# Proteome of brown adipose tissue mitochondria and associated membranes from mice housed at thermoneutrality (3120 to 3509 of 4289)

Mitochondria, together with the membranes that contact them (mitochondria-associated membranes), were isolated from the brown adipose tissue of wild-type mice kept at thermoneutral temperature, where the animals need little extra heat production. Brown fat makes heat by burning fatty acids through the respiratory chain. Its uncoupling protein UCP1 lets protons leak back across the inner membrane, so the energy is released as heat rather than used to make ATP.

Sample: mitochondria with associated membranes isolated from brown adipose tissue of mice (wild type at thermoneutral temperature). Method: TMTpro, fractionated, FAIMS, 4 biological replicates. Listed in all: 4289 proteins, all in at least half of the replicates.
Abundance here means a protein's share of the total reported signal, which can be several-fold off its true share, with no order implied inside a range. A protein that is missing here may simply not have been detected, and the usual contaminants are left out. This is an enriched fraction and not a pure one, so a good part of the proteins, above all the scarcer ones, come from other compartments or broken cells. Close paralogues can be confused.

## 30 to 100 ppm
gene_name	known_location
Exog	mitochondrion
Gatc	mitochondrion
Kpna2	cytoplasm and nucleus
Lnpk	endoplasmic reticulum
Mmrn1	secreted
Sar1b	endoplasmic reticulum and Golgi
Svil	cell membrane and cytoplasm

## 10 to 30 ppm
gene	known_location
2900026A02Rik	
Aarsd1	cytoplasm
Aasdhppt	cytoplasm and cytosol
Abi1	cytoplasm and nucleus
Abr	cell projection and dendritic spine
Acaa1b	peroxisome
Acap2	endosome membrane and cell membrane
Accsl	
Acot8	peroxisome
Actl6a	nucleus
Actr6	cytoplasm and cytoskeleton
Acyp1	
Adck5	membrane
Adgrv1	cell membrane and cell projection
Adrb3	cell membrane
Aga	lysosome
Agmo	endoplasmic reticulum
Agr2	secreted and endoplasmic reticulum
Ahsg	secreted
Aimp2	cytoplasm and cytosol
Ak5	cytoplasm
Alad	cytoplasm and cytosol
Aldh1l2	mitochondrion
Amy1	secreted
Ankfy1	cytoplasm and endosome membrane
Arf4	Golgi and membrane
Arfip1	Golgi
Arfip2	Golgi
Arfrp1	Golgi
Arhgap17	membrane and cytoplasm
Arhgap5	cytoplasm and cell membrane
Armc6	
Armc9	cytoplasm and cytoskeleton
Armcx3	mitochondrion and cytoplasm
Arpc1a	cytoplasm and cytoskeleton
Ash2l	nucleus
Asns	
Ass1	cytoplasm and cytosol
Atg4b	cytoplasm and cytosol
Atp6v1f	cytoplasmic vesicle and secretory vesicle
Atp8a1	cytoplasmic vesicle and secretory vesicle
Bop1	nucleus and nucleolus
Btnl9	membrane
C4b	secreted and cell surface
Cbfb	nucleus
Ccdc124	cytoplasm and cytoskeleton
Ccdc157	
Ccdc43	
Ccdc69	cytoplasm and cytoskeleton
Cd82	cell membrane and cytoplasmic vesicle
Cd93	cell membrane
Cdc27	nucleus and cytoplasm
Cdc40	nucleus
Cdk16	cytoplasm and cytoplasmic vesicle
Cdk5rap1	mitochondrion
Cdk9	nucleus and cytoplasm
Celf1	nucleus and cytoplasm
Cers2	endoplasmic reticulum
Cggbp1	nucleus
Chchd10	
Chd2	nucleus
Clcc1	endoplasmic reticulum
Cldnd1	cell junction and tight junction
Clu	secreted and nucleus
Cmas	nucleus
Cmbl	cytoplasm and cytosol
Cnnm3	cell membrane
Cobll1	
Cog3	Golgi
Commd8	cytoplasm and nucleus
Cops7a	cytoplasm and nucleus
Coq2	mitochondrion
Cox20	mitochondrion
Cpd	cell membrane
Cpox	mitochondrion
Cpsf3	nucleus
Cpsf7	nucleus and cytoplasm
Crnkl1	nucleus
Csnk2a2	nucleus and cytoplasm
Cstf1	nucleus
Ctps1	cytoplasm and cytosol
Ctse	endosome
Cul2	nucleus
Cuta	
Cybc1	endoplasmic reticulum
Cyp20a1	membrane
Cyp2u1	endoplasmic reticulum and microsome membrane
Cyp51a1	endoplasmic reticulum and microsome membrane
Cyth3	cytoplasm and cytosol
Dcakd	
Dctd	
Dctn4	cytoplasm and cytoskeleton
Dcun1d2	cytoplasm and nucleus
Ddx47	nucleus and nucleolus
Ddx50	nucleus and nucleolus
Ddx51	nucleus and nucleolus
Denr	cytoplasm
Deptor	lysosome
Dhrs13	secreted
Dhx8	nucleus
Dnah8	cytoplasm and cytoskeleton
Dnajb12	endoplasmic reticulum and nucleus
Dnajc1	endoplasmic reticulum and nucleus
Dnajc10	endoplasmic reticulum
Dnttip2	nucleus and nucleolus
Dpagt1	endoplasmic reticulum
Dpp9	cytoplasm and cytosol
Dpt	secreted and extracellular space
Eci3	peroxisome
Edc3	cytoplasm and p-body
Efnb1	cell membrane and membrane raft
Egfr	cell membrane and endoplasmic reticulum
Eif2b1	cytoplasm and cytosol
Eif3k	nucleus and cytoplasm
Elovl5	endoplasmic reticulum and cell projection
Epn1	cytoplasm and cell membrane
Eps8	cytoplasm and cell cortex
Esd	cytoplasm and cytoplasmic vesicle
Ewsr1	nucleus and cytoplasm
Exosc2	cytoplasm and nucleus
F3	membrane
Faf1	nucleus
Fah	
Fam76b	nucleus
Fbxl4	cytoplasm and nucleus
Fdft1	endoplasmic reticulum
Fdx2	mitochondrion
Fhl2	cytoplasm and nucleus
Fip1l1	nucleus
Fntb	
Foxk1	nucleus and cytoplasm
Fundc1	mitochondrion
Gabpa	nucleus
Galnt1	Golgi and secreted
Galnt7	Golgi
Gclc	
Gclm	
Gda	
Get4	cytoplasm and cytosol
Gga1	Golgi and endosome membrane
Gmfg	
Gne	cytoplasm and cytosol
Gnl1	
Gosr2	Golgi and endoplasmic reticulum
Gpt2	
Gsk3a	
Gsta4	cytoplasm
Gstm6	cytoplasm
Gsto1	cytoplasm and cytosol
Gtf3c3	
Gys2	
Hdgfl2	cytoplasm and nucleus
Heatr1	
Hgsnat	lysosome
Hip1r	cytoplasm and perinuclear region
Hnmt	cytoplasm
Hnrnpll	
Hnrnpul1	nucleus
Hook3	cytoplasm and cytoskeleton
Htatsf1	nucleus and chromosome
Hycc2	cytoplasm and cytosol
Icam2	membrane and cell projection
Igsf3	membrane
Imp4	nucleus and nucleolus
Inpp5f	membrane and clathrin-coated pit
IntS13	nucleus and cytoplasm
Ipo4	cytoplasm and nucleus
Itih4	secreted
Itsn2	cytoplasm
Jph1	cell membrane and endoplasmic reticulum
Khdrbs3	nucleus
Kif1b	cytoplasm and cytoskeleton
Lig3	nucleus
Lpp	nucleus and cytoplasm
Lrrc8a	cell membrane and lysosome
Lrrfip1	nucleus and cytoplasm
Lyrm9	
Malsu1	mitochondrion
Man2b2	secreted
Map2k4	cytoplasm and nucleus
Map4k4	
Mark2	cell membrane and lateral cell membrane
Mb21d2	
Mfsd8	endosome membrane and lysosome
Mical3	cytoplasm and cell cortex
Mien1	cytoplasm and cytosol
Mif4gd	cytoplasm and nucleus
Mmp14	cell membrane and melanosome
Mogs	endoplasmic reticulum
Morc2a	nucleus and cytoplasm
Mphosph6	nucleus and nucleolus
Msi2	cytoplasm
Mycbp2	nucleus and cell projection
Myct1	nucleus
Myg1	nucleus and nucleoplasm
Myl2	cytoplasm and myofibril
Naa25	cytoplasm
Napepld	Golgi and early endosome membrane
Ncapd2	nucleus and cytoplasm
Nceh1	cell membrane and microsome
Nelfb	nucleus
Nenf	secreted and extracellular space
Nfkb2	nucleus and cytoplasm
Nmt2	cytoplasm and membrane
Nol6	nucleus and nucleolus
Nos3	membrane and caveola
Nsa2	nucleus and nucleolus
Ntmt1	nucleus
Nub1	nucleus
Nudcd3	
Nup85	nucleus and nuclear pore complex
Osbpl10	cytoplasm and cytoskeleton
Otud7b	cytoplasm and nucleus
Ovca2	
P4ha2	endoplasmic reticulum
Pacsin3	cytoplasm and cell membrane
Paip1	cytoplasm
Pak1	cytoplasm and cell junction
Pcnp	nucleus
Pcyt2	
Pdlim1	cytoplasm and cytoskeleton
Pdss2	mitochondrion
Pea15	cytoplasm
Pes1	nucleus and nucleolus
Pex11b	peroxisome
Pfkfb3	
Phf6	nucleus and nucleolus
Phlda3	cytoplasm and membrane
Pik3r1	
Pin1	nucleus and cytoplasm
Pkp3	nucleus and cell junction
Plaa	nucleus and cytoplasm
Pltp	secreted and nucleus
Podxl	apical cell membrane and cell projection
Pofut2	endoplasmic reticulum and Golgi
Polr2e	nucleus and nucleolus
Polr3a	
Polr3c	nucleus
Pop4	nucleus and nucleolus
Ppig	nucleus
Ppil3	
Ppil4	nucleus
Ppm1a	nucleus and cytoplasm
Ppp4c	cytoplasm and nucleus
Ppp4r3a	cytoplasm and cytoskeleton
Ppp6r3	cytoplasm and nucleus
Prcp	lysosome
Prim2	
Prkca	
Prkrip1	nucleus and nucleolus
Prnp	cell membrane and Golgi
Prp4k	nucleus and chromosome
Prpf38a	nucleus
Prpsap1	
Psmd4	
Psmd5	
Psmd7	
Psmf1	cytoplasm and endoplasmic reticulum
Psph	cytoplasm and cytosol
Pter	cytoplasm and cytosol
Ptpn2	endoplasmic reticulum and nucleus
Ptpra	cell membrane and cell junction
Ptprd	membrane
Ptprg	membrane
Pum1	cytoplasm and p-body
Pura	nucleus
Purb	nucleus
Pus7	nucleus
Pusl1	
Rab23	cell membrane and cytoplasm
Rab3gap1	cytoplasm and endoplasmic reticulum
Rab4a	membrane and cytoplasm
Rab5if	endoplasmic reticulum and mitochondrion
Rabggta	
Rad23a	nucleus
Rae1	cytoplasm and nucleus
Ralgapa2	cytoplasm
Rbm26	
Rcor1	nucleus
Retn	secreted
Rfc3	nucleus
Rfc4	nucleus
Rnf213	cytoplasm and cytosol
Rpa1	nucleus and pml body
Rps27	cytoplasm and nucleus
Rps6ka3	nucleus and cytoplasm
Rrs1	nucleus and nucleolus
Rtf1	nucleus and nucleoplasm
S100a11	cytoplasm and nucleus
Sarg	cytoplasm
Sbno1	nucleus
Scamp1	Golgi and recycling endosome membrane
Sdf2	secreted
Sec23b	cytoplasmic vesicle and copii-coated vesicle membrane
Serpinc1	secreted and extracellular space
Sh3pxd2b	cytoplasm and cell projection
Shmt1	cytoplasm
Slc24a3	cell membrane
Slc25a17	cytoplasm and peroxisome
Slc25a28	mitochondrion
Slc25a34	mitochondrion
Slc35f6	mitochondrion and lysosome
Slc36a2	cell membrane and endoplasmic reticulum
Slc43a1	cell membrane and apical cell membrane
Smap1	cell membrane
Smarcc1	nucleus and cytoplasm
Smdt1	mitochondrion
Snrpe	cytoplasm and cytosol
Snw1	nucleus
Snx7	early endosome membrane
Sppl2a	late endosome membrane and lysosome
Src	cell membrane and mitochondrion
Srxn1	cytoplasm
St7	membrane
Stam2	cytoplasm and early endosome membrane
Stau2	cytoplasm and nucleus
Steap3	endosome membrane
Stk3	cytoplasm and nucleus
Stk38	nucleus and cytoplasm
Strn3	cytoplasm and membrane
Stx3	membrane and photoreceptor inner segment
Supt5h	nucleus
Syp	cytoplasmic vesicle and secretory vesicle
Tango2	cytoplasm and mitochondrion
Tbc1d9b	membrane
Tbcd	cell junction and tight junction
Tbl3	nucleus and nucleolus
Tcf20	nucleus
Tesl1	
Thoc1	nucleus and nucleoplasm
Thoc3	nucleus
Thumpd1	
Thyn1	nucleus
Tial1	nucleus and cytoplasm
Tlk2	nucleus and nucleoplasm
Tm9sf2	endosome membrane and Golgi
Tmem120b	nucleus
Tmem147	endoplasmic reticulum and nucleus
Tmub1	membrane and postsynaptic cell membrane
Tomm34	cytoplasm and mitochondrion
Tor1a	endoplasmic reticulum and nucleus
Tor1b	endoplasmic reticulum and nucleus
Tor2a	endoplasmic reticulum
Tpd52	
Tppp	Golgi and cytoplasm
Trappc12	endoplasmic reticulum and nucleus
Trim2	cytoplasm
Trim47	cytoplasm and nucleus
Trub2	mitochondrion
Tsnax	cytoplasm and perinuclear region
Ttf2	cytoplasm and nucleus
Tubg2	cytoplasm and cytoskeleton
Tusc3	endoplasmic reticulum
Txndc17	cytoplasm
Uaca	nucleus and cytoplasm
Ube2e1	nucleus
Ube2j1	endoplasmic reticulum
Ube4b	cytoplasm and nucleus
Uchl4	cytoplasm
Uevld	
Unc13c	cytoplasm and membrane
Uox	peroxisome and mitochondrion
Use1	endoplasmic reticulum
Usp15	cytoplasm and nucleus
Usp24	
Vasp	cytoplasm and cytoskeleton
Vma12	cytoplasmic vesicle and copi-coated vesicle membrane
Vma21	endoplasmic reticulum and cytoplasmic vesicle
Vps4a	late endosome membrane and midbody
Vps53	Golgi and endosome membrane
Wasl	cytoplasm and cytoskeleton
Wbp2	cytoplasm and nucleus
Wdr26	cytoplasm and nucleus
Wdr48	nucleus and cytoplasm
Wipf2	cytoplasm and cytoskeleton
Ybx1	cytoplasm and nucleus
Ythdc1	nucleus
Yy1	nucleus and cytoplasm
Zdhhc17	Golgi and cytoplasmic vesicle membrane
Zfyve1	Golgi and endoplasmic reticulum
Znf277	nucleus and cytoplasm
Znf598	cytoplasm and cytosol
Zyx	cytoplasm and cytoskeleton